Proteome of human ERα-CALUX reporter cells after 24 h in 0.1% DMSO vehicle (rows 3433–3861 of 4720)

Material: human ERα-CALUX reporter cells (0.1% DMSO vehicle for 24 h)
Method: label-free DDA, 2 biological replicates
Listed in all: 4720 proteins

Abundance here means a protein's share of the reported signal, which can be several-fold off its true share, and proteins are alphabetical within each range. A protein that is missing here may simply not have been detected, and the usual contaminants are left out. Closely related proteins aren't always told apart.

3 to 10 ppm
AAR2, Protein AAR2 homolog
ABL1, Tyrosine-protein kinase ABL1
ABRACL, Costars family protein ABRACL
ACAA1, 3-ketoacyl-CoA thiolase, peroxisomal
ACADSB, Short/branched chain specific acyl-CoA dehydrogenase, mitochondrial
ACP2, Lysosomal acid phosphatase
ADCY7, Adenylate cyclase type 7
ADISSP, Adipose-secreted signaling protein
AFG2A, ATPase family gene 2 protein homolog A
AGA, N(4)-(beta-N-acetylglucosaminyl)-L-asparaginase
AKAP8L, A-kinase anchor protein 8-like
AKR1C3, Aldo-keto reductase family 1 member C3
ALDH1L1, Cytosolic 10-formyltetrahydrofolate dehydrogenase
ALKBH5, RNA demethylase ALKBH5
ANAPC1, Anaphase-promoting complex subunit 1
AP2S1, AP-2 complex subunit sigma
AP3M1, AP-3 complex subunit mu-1
APBB2, Amyloid beta precursor protein binding family B member 2
APOBEC3B, DNA dC->dU-editing enzyme APOBEC-3B
ARB2A, Cotranscriptional regulator ARB2A
ARGLU1, Arginine and glutamate-rich protein 1
ARHGAP21, Rho GTPase-activating protein 21
ARHGEF10, Rho guanine nucleotide exchange factor 10
ARID5B, AT-rich interactive domain-containing protein 5B
ARL2, ADP-ribosylation factor-like protein 2
ARMC1, Armadillo repeat-containing protein 1
ARMCX1, Armadillo repeat-containing X-linked protein 1
ARPIN, Arpin
ARPP19, cAMP-regulated phosphoprotein 19
ARRB1, Beta-arrestin-1
ASDURF, ASNSD1 upstream open reading frame protein
ATG9A, Autophagy-related protein 9A
ATM, Serine-protein kinase ATM
ATP6AP2, Renin receptor
ATP6V1D, V-type proton ATPase subunit D
ATXN7L3B, Ataxin-7-like protein 3B
BAZ1A, Bromodomain adjacent to zinc finger domain protein 1A
BAZ2A, Bromodomain adjacent to zinc finger domain protein 2A
BCL10, B-cell lymphoma/leukemia 10
BRD3, Bromodomain-containing protein 3
BRD8, Bromodomain-containing protein 8
BTAF1, TATA-binding protein-associated factor 172
CALCOCO2, Calcium-binding and coiled-coil domain-containing protein 2
CAMSAP1, Calmodulin-regulated spectrin-associated protein 1
CAMSAP2, Calmodulin-regulated spectrin-associated protein 2
CARMIL1, F-actin-uncapping protein LRRC16A
CASC3, Protein CASC3
CASKIN2, Caskin-2
CBX6, Chromobox protein homolog 6
CCDC134, Coiled-coil domain-containing protein 134
CCDC25, Coiled-coil domain-containing protein 25
CCDC51, Mitochondrial potassium channel
CCDC88C, Protein Daple
CCDC97, Coiled-coil domain-containing protein 97
CD2BP2, CD2 antigen cytoplasmic tail-binding protein 2
CDC123, Translation initiation factor eIF2 assembly protein
CDC73, Parafibromin
CDCA5, Sororin
CDK7, Cyclin-dependent kinase 7
CDKN2AIP, CDKN2A-interacting protein
CDKN2AIPNL, CDKN2AIP N-terminal-like protein
CEP131, Centrosomal protein of 131 kDa
CEP164, Centrosomal protein of 164 kDa
CEP55, Centrosomal protein of 55 kDa
CEP78, Centrosomal protein of 78 kDa
CEP97, Centrosomal protein of 97 kDa
CFAP20, Cilia- and flagella-associated protein 20
CHAF1B, Chromatin assembly factor 1 subunit B
CHD1, Chromodomain-helicase-DNA-binding protein 1
CHD8, Chromodomain-helicase-DNA-binding protein 8
CHML, Rab proteins geranylgeranyltransferase component A 2
CHRAC1, Chromatin accessibility complex protein 1
CLIC2, Chloride intracellular channel protein 2
COA1, Cytochrome c oxidase assembly factor 1 homolog
COA7, Cytochrome c oxidase assembly factor 7
COG4, Conserved oligomeric Golgi complex subunit 4
COX7A2L, Cytochrome c oxidase subunit 7A2-like, mitochondrial
CRYZL1, Quinone oxidoreductase-like protein 1
CSTF2T, Cleavage stimulation factor subunit 2 tau variant
CTDP1, RNA polymerase II subunit A C-terminal domain phosphatase
CUL1, Cullin-1
CUSTOS, Protein CUSTOS
CYP20A1, Cytochrome P450 20A1
DAGLB, Diacylglycerol lipase-beta
DBR1, Lariat debranching enzyme
DCAF1, DDB1- and CUL4-associated factor 1
DCAF8L2, DDB1- and CUL4-associated factor 8-like protein 2
DCTPP1, dCTP pyrophosphatase 1
DDX31, ATP-dependent DNA helicase DDX31
DHPS, Deoxyhypusine synthase
DHX37, Probable ATP-dependent RNA helicase DHX37
DNAAF10, Dynein axonemal assembly factor 10
DNAJB5, DnaJ homolog subfamily B member 5
DNAJC19, Mitochondrial import inner membrane translocase subunit TIM14
DNMBP, Dynamin-binding protein
DUS2, tRNA-dihydrouridine(20) synthase [NAD(P)+]-like
EED, Polycomb protein EED
EHHADH, Peroxisomal bifunctional enzyme
EIF2D, Eukaryotic translation initiation factor 2D
EMC4, ER membrane protein complex subunit 4
EMC8, ER membrane protein complex subunit 8
ENPP4, Bis(5'-adenosyl)-triphosphatase ENPP4
EP300, Histone acetyltransferase p300
EPN2, Epsin-2
ERAL1, GTPase Era, mitochondrial
ERC2, ERC protein 2
EXOC6B, Exocyst complex component 6B
EXOSC2, Exosome complex component RRP4
F8A1, 40-kDa huntingtin-associated protein
FAM169A, Soluble lamin-associated protein of 75 kDa
FAM171A1, Protein FAM171A1
FAM3C, Protein FAM3C
FAM91A1, Protein FAM91A1
FANCD2, Fanconi anemia group D2 protein
FAR1, Fatty acyl-CoA reductase 1
FAT1, Protocadherin Fat 1
FBN2, Fibrillin-2
FERRY3, Ferry endosomal RAB5 effector complex subunit 3
FKBP14, Peptidyl-prolyl cis-trans isomerase FKBP14
FKBP15, FK506-binding protein 15
FKBP7, Peptidyl-prolyl cis-trans isomerase FKBP7
FMR1, Fragile X messenger ribonucleoprotein 1
FOXRED1, FAD-dependent oxidoreductase domain-containing protein 1
FUT8, Alpha-(1,6)-fucosyltransferase
FXN, Frataxin, mitochondrial
GCDH, Glutaryl-CoA dehydrogenase, mitochondrial
GINS3, DNA replication complex GINS protein PSF3
GLB1, Beta-galactosidase
GLMN, Glomulin
GM2A, Ganglioside GM2 activator
GMEB1, Glucocorticoid modulatory element-binding protein 1
GNAO1, Guanine nucleotide-binding protein G(o) subunit alpha
GNPDA2, Glucosamine-6-phosphate deaminase 2
GOLGA4, Golgin subfamily A member 4
GOLGA7, Golgin subfamily A member 7
GOLM1, Golgi membrane protein 1
GOLM2, Protein GOLM2
GPX1, Glutathione peroxidase 1
GPX4, Phospholipid hydroperoxide glutathione peroxidase GPX4
GSK3A, Glycogen synthase kinase-3 alpha
GTF2E2, Transcription initiation factor IIE subunit beta
GUF1, Translation factor GUF1, mitochondrial
H0YC42, Tumor protein D52
HERC2, E3 ubiquitin-protein ligase HERC2
HIF1AN, Hypoxia-inducible factor 1-alpha inhibitor
HIGD2A, HIG1 domain family member 2A, mitochondrial
HIP1, Huntingtin-interacting protein 1
HMCES, Abasic site processing protein HMCES
HOMER2, Homer protein homolog 2
HS1BP3, HCLS1-binding protein 3
HSDL1, Inactive hydroxysteroid dehydrogenase-like protein 1
HSPB8, Heat shock protein beta-8
HSPG2, Basement membrane-specific heparan sulfate proteoglycan core protein
HTRA2, Serine protease HTRA2, mitochondrial
HTT, Huntingtin
IBA57, Iron-sulfur cluster assembly factor IBA57, mitochondrial
ICMT, Protein-S-isoprenylcysteine O-methyltransferase
IFIT5, Interferon-induced protein with tetratricopeptide repeats 5
IFT74, Intraflagellar transport protein 74 homolog
IKBKG, NF-kappa-B essential modulator
IMP3, U3 small nucleolar ribonucleoprotein protein IMP3
INTS4, Integrator complex subunit 4
ISCA1, Iron-sulfur cluster assembly 1 homolog, mitochondrial
ISCA2, Iron-sulfur cluster assembly 2 homolog, mitochondrial
ITPR3, Inositol 1,4,5-trisphosphate-gated calcium channel ITPR3
ITPRID2, Protein ITPRID2
JAK1, Tyrosine-protein kinase JAK1
JMJD1C, Probable JmjC domain-containing histone demethylation protein 2C
JMJD6, Bifunctional arginine demethylase and lysyl-hydroxylase JMJD6
JUN, Transcription factor Jun
KANSL2, KAT8 regulatory NSL complex subunit 2
KCTD14, BTB/POZ domain-containing protein KCTD14
KCTD17, BTB/POZ domain-containing protein KCTD17
KDM3B, Lysine-specific demethylase 3B
KIAA2013, Uncharacterized protein KIAA2013
KIDINS220, Kinase D-interacting substrate of 220 kDa
KIF13A, Kinesin-like protein KIF13A
KIF13B, Kinesin-like protein KIF13B
KIF3C, Kinesin-like protein KIF3C
KLHDC4, Kelch domain-containing protein 4
KTI12, Protein KTI12 homolog
LAMB3, Laminin subunit beta-3
LAMP2, Lysosome-associated membrane glycoprotein 2
LBH, Protein LBH
LEO1, RNA polymerase-associated protein LEO1
LMF2, Lipase maturation factor 2
LOXL4, Lysyl oxidase homolog 4
LPCAT4, Lysophospholipid acyltransferase LPCAT4
LRATD2, Protein LRATD2
LRRC42, Leucine-rich repeat-containing protein 42
LSM1, U6 snRNA-associated Sm-like protein LSm1
LSM12, Protein LSM12
LYN, Tyrosine-protein kinase Lyn
M0QYT0, RRM domain-containing protein
MAP2K5, Dual specificity mitogen-activated protein kinase kinase 5
MAP3K7, Mitogen-activated protein kinase kinase kinase 7
MAP7D3, MAP7 domain-containing protein 3
MAPK8/MAPK9, Mitogen-activated protein kinase 8
MAPRE2, Microtubule-associated protein RP/EB family member 2
MASTL, Serine/threonine-protein kinase greatwall
MBTPS1, Membrane-bound transcription factor site-1 protease
MCUR1, Mitochondrial calcium uniporter regulator 1
MEA1, Male-enhanced antigen 1
MED12, Mediator of RNA polymerase II transcription subunit 12
MED18, Mediator of RNA polymerase II transcription subunit 18
MED24, Mediator of RNA polymerase II transcription subunit 24
MED31, Mediator of RNA polymerase II transcription subunit 31
METTL2B/METTL2A, tRNA N(3)-cytidine methyltransferase METTL2B
MINK1, Misshapen-like kinase 1
MIOS, GATOR2 complex protein MIOS
MLLT11, Protein AF1q
MMAB, Corrinoid adenosyltransferase MMAB
MNAT1, CDK-activating kinase assembly factor MAT1
MORF4L2, Mortality factor 4-like protein 2
MPG, DNA-3-methyladenine glycosylase
MPHOSPH6, M-phase phosphoprotein 6
MRI1, Methylthioribose-1-phosphate isomerase
MRPL23, Large ribosomal subunit protein uL23m
MRPL27, Large ribosomal subunit protein bL27m
MRPL39, Large ribosomal subunit protein mL39
MRPL45, Large ribosomal subunit protein mL45
MRPL54, Large ribosomal subunit protein mL54
MRPS24, Small ribosomal subunit protein uS3m
MRPS28, Small ribosomal subunit protein bS1m
MRPS33, Small ribosomal subunit protein mS33
MTNAP1, Mitochondrial nucleoid-associated protein 1
MTUS1, Microtubule-associated tumor suppressor 1
MTX3, Metaxin-3
MYCBP2, E3 ubiquitin-protein ligase MYCBP2
MYO5A, Unconventional myosin-Va
NAA20, N-alpha-acetyltransferase 20
NACC1, Nucleus accumbens-associated protein 1
NBEAL1, Neurobeachin-like protein 1
NCAPG2, Condensin-2 complex subunit G2
NDC1, Nucleoporin NDC1
NDUFAF1, Complex I intermediate-associated protein 30, mitochondrial
NDUFS6, NADH dehydrogenase [ubiquinone] iron-sulfur protein 6, mitochondrial
NEDD1, Protein NEDD1
NEDD4, E3 ubiquitin-protein ligase NEDD4
NEDD4L, E3 ubiquitin-protein ligase NEDD4-like
NEK9, Serine/threonine-protein kinase Nek9
NELFA, Negative elongation factor A
NEU1, Sialidase-1
NFIB, Nuclear factor 1 B-type
NFYB, Nuclear transcription factor Y subunit beta
NIF3L1, NIF3-like protein 1
NKAP, NF-kappa-B-activating protein
NKTR, NK-tumor recognition protein
NLE1, Notchless protein homolog 1
NOTCH2, Neurogenic locus notch homolog protein 2
NPTN, Neuroplastin
NR3C1, Glucocorticoid receptor
NRM, Nurim
NSMCE4A, Non-structural maintenance of chromosomes element 4 homolog A
NSUN4, 5-cytosine rRNA methyltransferase NSUN4
NT5C3A, Cytosolic 5'-nucleotidase 3A
NT5DC2, 5'-nucleotidase domain-containing protein 2
NUP37, Nucleoporin Nup37
NXN, Nucleoredoxin
OIP5, Protein Mis18-beta
ORC2, Origin recognition complex subunit 2
ORC3, Origin recognition complex subunit 3
OSBP2, Oxysterol-binding protein 2
OSBPL11, Oxysterol-binding protein-related protein 11
OXSM, 3-oxoacyl-[acyl-carrier-protein] synthase, mitochondrial
PAK1, Serine/threonine-protein kinase PAK 1
PARL, Presenilin-associated rhomboid-like protein, mitochondrial
PARN, Poly(A)-specific ribonuclease PARN
PARP12, Protein mono-ADP-ribosyltransferase PARP12
PARP14, Protein mono-ADP-ribosyltransferase PARP14
PBXIP1, Pre-B-cell leukemia transcription factor-interacting protein 1
PCID2, PCI domain-containing protein 2
PDE12, 2',5'-phosphodiesterase 12
PDE6D, Retinal rod rhodopsin-sensitive cGMP 3',5'-cyclic phosphodiesterase subunit delta
PDZD8, PDZ domain-containing protein 8
PFKFB2, 6-phosphofructo-2-kinase/fructose-2,6-bisphosphatase 2
PGP, Glycerol-3-phosphate phosphatase
PHF23, PHD finger protein 23
PHLDB2, Pleckstrin homology-like domain family B member 2
PI4KA, Phosphatidylinositol 4-kinase alpha
PIK3R2, Phosphatidylinositol 3-kinase regulatory subunit beta
PIP4K2A, Phosphatidylinositol 5-phosphate 4-kinase type-2 alpha
PIR, Pirin
PKP4, Plakophilin-4
PLCD3, 1-phosphatidylinositol 4,5-bisphosphate phosphodiesterase delta-3
PLEKHO2, Pleckstrin homology domain-containing family O member 2
PMF1, Polyamine-modulated factor 1
PMM1, Phosphomannomutase 1
PNISR, Arginine/serine-rich protein PNISR
PNPLA6, Patatin-like phospholipase domain-containing protein 6
POGLUT2, Protein O-glucosyltransferase 2
POLA1, DNA polymerase alpha catalytic subunit
POLR2I, DNA-directed RNA polymerase II subunit RPB9
POLR3C, DNA-directed RNA polymerase III subunit RPC3
PPHLN1, Periphilin-1
PPP4R3B, Serine/threonine-protein phosphatase 4 regulatory subunit 3B
PRCC, Proline-rich protein PRCC
PSMD10, 26S proteasome non-ATPase regulatory subunit 10
PTDSS2, Phosphatidylserine synthase 2
PTER, N-acetyltaurine hydrolase
RAB11FIP1, Rab11 family-interacting protein 1
RAB12, Ras-related protein Rab-12
RAB2B, Ras-related protein Rab-2B
RAB35, Ras-related protein Rab-35
RAB3B, Ras-related protein Rab-3B
RAB4A, Ras-related protein Rab-4A
RABAC1, Prenylated Rab acceptor protein 1
RABGAP1, Rab GTPase-activating protein 1
RABL6, Rab-like protein 6
RB1CC1, RB1-inducible coiled-coil protein 1
RBBP6, E3 ubiquitin-protein ligase RBBP6
RBM7, RNA-binding protein 7
RDH14, Retinol dehydrogenase 14
RELCH, RAB11-binding protein RELCH
RELL1, RELT-like protein 1
RETREG3, Reticulophagy regulator 3
RINT1, RAD50-interacting protein 1
RIPK1, Receptor-interacting serine/threonine-protein kinase 1
RMND1, Required for meiotic nuclear division protein 1 homolog
RNASEH2B, Ribonuclease H2 subunit B
RNF214, RING finger protein 214
RP2, Protein XRP2
RPS6KA3, Ribosomal protein S6 kinase alpha-3
RRAGC/RRAGD, Ras-related GTP-binding protein C
RTCA, RNA 3'-terminal phosphate cyclase
SAAL1, Protein SAAL1
SACS, Sacsin
SAMD9, Sterile alpha motif domain-containing protein 9
SDK2, Protein sidekick-2
SEC24D, Protein transport protein Sec24D
SEMA7A, Semaphorin-7A
SENP1, Sentrin-specific protease 1
SENP3, Sentrin-specific protease 3
SGTB, Small glutamine-rich tetratricopeptide repeat-containing protein beta
SH2B1, SH2B adapter protein 1
SHMT1, Serine hydroxymethyltransferase, cytosolic
SIRT1, NAD-dependent protein deacetylase sirtuin-1
SLC25A12, Electrogenic aspartate/glutamate antiporter SLC25A12, mitochondrial
SLC25A4, ADP/ATP translocase 1
SLU7, Pre-mRNA-splicing factor SLU7
SMAD4, Mothers against decapentaplegic homolog 4
SMC6, Structural maintenance of chromosomes protein 6
SMTN, Smoothelin
SNIP1, Smad nuclear-interacting protein 1
SNRPG/SNRPGP15, Small nuclear ribonucleoprotein G
SNX4, Sorting nexin-4
SNX9, Sorting nexin-9
SPAG5, Sperm-associated antigen 5
SPATA20, Spermatogenesis-associated protein 20
SPECC1, Cytospin-B
SPG7, Mitochondrial inner membrane m-AAA protease component paraplegin
SRSF4, Serine/arginine-rich splicing factor 4
STAT2, Signal transducer and activator of transcription 2
STX3, Syntaxin-3
STXBP6, Syntaxin-binding protein 6
SURF1, Surfeit locus protein 1
SYF2, Pre-mRNA-splicing factor SYF2
SYNRG, Synergin gamma
SYTL4, Synaptotagmin-like protein 4
TAP1, Antigen peptide transporter 1
TARBP2, RISC-loading complex subunit TARBP2
TBC1D13, TBC1 domain family member 13
TBC1D5, TBC1 domain family member 5
TBC1D9B, TBC1 domain family member 9B
TCAF1, TRPM8 channel-associated factor 1
TEFM, Transcription elongation factor, mitochondrial
TFCP2, Alpha-globin transcription factor CP2
TFE3, Transcription factor E3
TGFB2, Transforming growth factor beta-2 proprotein
THOC7, THO complex subunit 7
TIMM21, Mitochondrial import inner membrane translocase subunit Tim21
TLK2, Serine/threonine-protein kinase tousled-like 2
TLN2, Talin-2
TMA16, Translation machinery-associated protein 16
TMEM201, Transmembrane protein 201
TMEM237, Transmembrane protein 237
TNPO2, Transportin-2
TNRC6B, Trinucleotide repeat-containing gene 6B protein
TOPBP1, DNA topoisomerase 2-binding protein 1
TRIM16/TRIM16L, Tripartite motif-containing protein 16
TRIM22, E3 ubiquitin-protein ligase TRIM22
TRIM26, Tripartite motif-containing protein 26
TRIP11, Thyroid receptor-interacting protein 11
TRIP4, Activating signal cointegrator 1
TRNT1, CCA tRNA nucleotidyltransferase 1, mitochondrial
TTC4, Tetratricopeptide repeat protein 4
TUFT1, Tuftelin
UBA3, NEDD8-activating enzyme E1 catalytic subunit
UBE2J1, Ubiquitin-conjugating enzyme E2 J1
UBE4A, Ubiquitin conjugation factor E4 A
UBTD2/UBTD1, Ubiquitin domain-containing protein 2
UIMC1, BRCA1-A complex subunit RAP80
UQCC1, Ubiquinol-cytochrome c reductase complex assembly factor 1
USP19, Ubiquitin carboxyl-terminal hydrolase 19
USP42, Ubiquitin carboxyl-terminal hydrolase 42
USP8, Ubiquitin carboxyl-terminal hydrolase 8
UTP4, U3 small nucleolar RNA-associated protein 4 homolog
UXS1, UDP-glucuronic acid decarboxylase 1
VPS16, Vacuolar protein sorting-associated protein 16 homolog
VPS26B, Vacuolar protein sorting-associated protein 26B
VPS33B, Vacuolar protein sorting-associated protein 33B
VPS35L, VPS35 endosomal protein-sorting factor-like
WASF1, Actin-binding protein WASF1
WASHC3, WASH complex subunit 3
WASHC5, WASH complex subunit 5
WASL, Actin nucleation-promoting factor WASL
WDR13, WD repeat-containing protein 13
WDR26, WD repeat-containing protein 26
WDR55, WD repeat-containing protein 55
WDR62, WD repeat-containing protein 62
WDR75, WD repeat-containing protein 75
WDR76, WD repeat-containing protein 76
WIZ, Protein Wiz
YIPF4, Protein YIPF4
YIPF6, Protein YIPF6
YJU2, Splicing factor YJU2
ZBTB11, Zinc finger and BTB domain-containing protein 11
ZC3HC1, Zinc finger C3HC-type protein 1
ZCCHC17, Zinc finger CCHC domain-containing protein 17
ZHX1, Zinc fingers and homeoboxes protein 1
ZHX2, Zinc fingers and homeoboxes protein 2
ZNF148, Zinc finger protein 148
ZNF217, Zinc finger protein 217
ZNF24, Zinc finger protein 24
ZNF346, Zinc finger protein 346
ZNF428, Zinc finger protein 428
ZNF507, Zinc finger protein 507
ZNF593, Zinc finger protein 593
ZNF622, Cytoplasmic 60S subunit biogenesis factor ZNF622